At1g18700 DNAJ heat shock N-terminal domain-containing protein in Arabidopsis thaliana

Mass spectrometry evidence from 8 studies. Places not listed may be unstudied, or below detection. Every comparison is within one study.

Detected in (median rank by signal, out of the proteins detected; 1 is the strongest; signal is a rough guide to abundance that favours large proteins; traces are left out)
- mature pollen: no. 2000 of 3700 (1 study)
- seed: no. 3200 of 7800 (1 study)
- seedling: no. 2900 of 5300 (2 studies, 2700 to 3000)
- root: no. 3100 of 6200 (2 studies, 2100 to 4100)
- whole plant: no. 5200 of 10000 (1 study)

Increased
- proUBQ10::sfGFP-MfnG (OMY-producing) vs wild type — shoots of 14-day-old Arabidopsis thaliana seedlings grown on MS Gelzan plates — 1.7× (n=3)

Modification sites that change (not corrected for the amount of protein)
- S690 phosphorylation (AT1G18700): phosphite vs phosphate-starved — Arabidopsis thaliana suspension cell cultures — 9.7× higher (n=3)
- S694 phosphorylation (AT1G18700): phosphite vs phosphate-starved — Arabidopsis thaliana suspension cell cultures — 11× higher (n=3)